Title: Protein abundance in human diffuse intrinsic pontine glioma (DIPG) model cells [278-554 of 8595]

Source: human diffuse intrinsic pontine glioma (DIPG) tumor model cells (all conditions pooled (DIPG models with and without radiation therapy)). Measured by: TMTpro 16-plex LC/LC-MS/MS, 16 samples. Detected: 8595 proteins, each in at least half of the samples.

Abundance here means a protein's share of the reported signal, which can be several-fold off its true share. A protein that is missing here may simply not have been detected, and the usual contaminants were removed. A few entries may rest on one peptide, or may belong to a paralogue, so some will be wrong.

rank	gene	share (%)
278	YBX3	0.06
279	RPL19	0.06
280	UBE2N	0.059
281	RPN2	0.059
282	PFN2	0.058
283	FUBP3	0.058
284	XRCC5	0.058
285	B4DVJ0	0.058
286	GPI	0.057
287	NAP1L1	0.057
288	ANP32B	0.057
289	HSPA4	0.057
290	EIF5AL1	0.057
291	PRDX3	0.056
292	DDX17	0.056
293	PFKM	0.056
294	SEPTIN9	0.056
295	PCBP4	0.056
296	RBMXL1	0.055
297	RPL18	0.055
298	RPS19	0.055
299	RPS8	0.055
300	PRKCSH	0.054
301	RPL18A	0.054
302	FABP7	0.054
303	RPL5	0.054
304	PFKL	0.053
305	hCG_2005638	0.053
306	Q86U75	0.053
307	ERH	0.053
308	RPS18	0.053
309	SEPTIN7	0.053
310	AARS1	0.052
311	PSPC1	0.052
312	NES	0.052
313	TPM2	0.052
314	XRCC6	0.052
315	HK1	0.052
316	RPS15A	0.051
317	RPS21	0.051
318	PTBP1	0.051
319	RPL28	0.051
320	NASP	0.05
321	SH3BGRL3	0.05
322	IDH2	0.05
323	HNRNPH2	0.05
324	RAB1A	0.049
325	NUDC	0.049
326	ARHGDIA	0.049
327	PSMC1	0.049
328	PSMA4	0.048
329	SEPTIN2	0.048
330	RPN1	0.048
331	HSP90AA4P	0.048
332	PA2G4	0.048
333	ERBB3_56498455_416aa	0.048
334	B7Z4C7	0.048
335	GARS1	0.048
336	HNRNPAB	0.048
337	H1-10	0.048
338	ILF3	0.048
339	CYB5R3	0.048
340	B4DJI1	0.048
341	MATR3	0.048
342	HYOU1	0.047
343	SRSF3	0.047
344	RPS11	0.047
345	SERBP1	0.047
346	LDHA	0.047
347	RPL32	0.047
348	NAP1L4	0.047
349	PABPC1	0.047
350	EEF1D	0.047
351	B4DMD1	0.046
352	RPL27A	0.046
353	CKAP4	0.046
354	RPL7A	0.046
355	CFL2	0.046
356	RPL7	0.046
357	RPL12	0.046
358	VDAC1	0.046
359	ST13	0.046
360	B4E102	0.045
361	CAP1	0.045
362	MYL12B	0.045
363	MYL9	0.045
364	RPS20	0.045
365	RUVBL2	0.045
366	DDX21	0.045
367	IDH1	0.045
368	CALU	0.045
369	PTBP3	0.044
370	G3BP2	0.044
371	RPL10A	0.044
372	PRKDC	0.044
373	HMGA1	0.044
374	RALY	0.044
375	M0QYT0	0.044
376	LASP1	0.044
377	DYNC1H1	0.044
378	DYNLL1	0.044
379	MAP1B	0.044
380	RBBP7	0.043
381	RPL38	0.043
382	MTHFD1	0.043
383	MCM6	0.043
384	B2M	0.043
385	RCN1	0.043
386	HNRNPF	0.043
387	LRPPRC	0.043
388	CNN3	0.042
389	AHCY	0.042
390	RAD23B	0.042
391	ACOT7	0.042
392	IMMT	0.042
393	B4DHX4	0.042
394	EFTUD2	0.042
395	GDI1	0.042
396	APEX1	0.042
397	RUVBL1	0.042
398	ACTN1	0.041
399	VDAC2	0.041
400	ADH5	0.041
401	RAB1B	0.041
402	PSMA1	0.041
403	YARS1	0.041
404	PABPC4	0.041
405	SSB	0.041
406	XPNPEP3	0.041
407	GLO1	0.041
408	SNU13	0.04
409	PSMC4	0.04
410	SRSF4	0.04
411	SNRPD2	0.04
412	EIF4B	0.04
413	PKIB	0.04
414	ARF4	0.04
415	PSMA5	0.04
416	CAPZA2	0.039
417	RDX	0.039
418	RPL23	0.039
419	FUS	0.039
420	RPL10	0.039
421	MARCKSL1	0.039
422	TBCB	0.039
423	GSTP1	0.039
424	PYGB	0.039
425	TAF15	0.039
426	TALDO1	0.038
427	MAPRE1	0.038
428	IARS1	0.038
429	EZR	0.038
430	FKBP10	0.038
431	MAPK1	0.038
432	SPTAN1	0.038
433	SRSF6	0.038
434	NACA	0.037
435	ATP2A2_110719249_1112aa	0.037
436	ATP2A2	0.037
437	RPS9	0.037
438	SEPTIN11	0.037
439	HDGF	0.037
440	EIF4H	0.037
441	PSMC5	0.037
442	GNG2	0.037
443	P4HA1	0.037
444	TCP1	0.037
445	ARF1	0.037
446	SRSF5	0.037
447	CLTA	0.036
448	ETFB	0.036
449	SUB1	0.036
450	SPTBN1	0.036
451	RPL23A	0.036
452	USP17L10	0.036
453	RPL21	0.036
454	TLN1	0.036
455	RAB11A	0.036
456	KHDRBS2	0.036
457	CAPZB	0.036
458	RAB11B	0.035
459	SUPT16H	0.035
460	B4DNA3	0.035
461	DDX50	0.035
462	HMGB1	0.035
463	CABP7	0.035
464	UBE2V2	0.035
465	WDR1	0.035
466	PLOD3	0.035
467	CACYBP	0.035
468	HADHB	0.035
469	PSMD10	0.035
470	PSMC3	0.035
471	CSE1L	0.034
472	PSME1	0.034
473	ALDH9A1	0.034
474	MYDGF	0.034
475	FH	0.034
476	ACSL3	0.034
477	TMPO	0.034
478	DARS1	0.034
479	PPP2R1A	0.034
480	SEC22B	0.033
481	ELAVL2	0.033
482	COX2	0.033
483	PGAM1	0.033
484	DYNLL2	0.033
485	PSMA7	0.033
486	F8W031	0.033
487	PGAM2	0.033
488	ACAT2	0.033
489	SF3B2	0.033
490	MAP1LC3B2	0.033
491	ELAVL1	0.033
492	EIF4A3	0.033
493	GLUD1	0.033
494	F8VP03	0.033
495	RAB7A	0.032
496	PRPF19	0.032
497	EIF3A	0.032
498	PYGL	0.032
499	MCM3	0.032
500	PSMB1	0.032
501	NANS	0.032
502	APMAP	0.032
503	DDX1	0.032
504	HARS1	0.032
505	PSAT1	0.032
506	ARHGEF2	0.031
507	OLA1	0.031
508	DDT	0.031
509	UQCRC1	0.031
510	HNRNPH3	0.031
511	HINT1	0.031
512	DHX9	0.031
513	IQGAP1	0.031
514	CTTN	0.031
515	PYGM	0.031
516	CSNK2B	0.031
517	HADH	0.031
518	ATP5F1D	0.031
519	PSMA2	0.031
520	RPL13A	0.03
521	Tag-143	0.03
522	RPS17	0.03
523	H3BNC9	0.03
524	CBX5	0.03
525	ELAVL4	0.03
526	HIC2	0.03
527	IMPDH2	0.03
528	CLIC1	0.03
529	RPL27	0.03
530	RPS12	0.03
531	SND1	0.03
532	TXNRD1	0.03
533	CAPRIN1	0.03
534	PEBP1	0.03
535	HARS2	0.03
536	TXN	0.03
537	UBE2V1	0.029
538	DR1	0.029
539	RPL35	0.029
540	SNRNP70	0.029
541	COX7A2	0.029
542	RPL9	0.029
543	SUMO2	0.029
544	PSMC2	0.029
545	GSPT1	0.029
546	MCM7	0.029
547	DNAJA1	0.029
548	UQCRFS1	0.029
549	UQCRFS1P1	0.029
550	DDB1	0.029
551	DDOST	0.029
552	BAZ1B	0.029
553	NDUFS8_67798120_30aa	0.028
554	TRA2B	0.028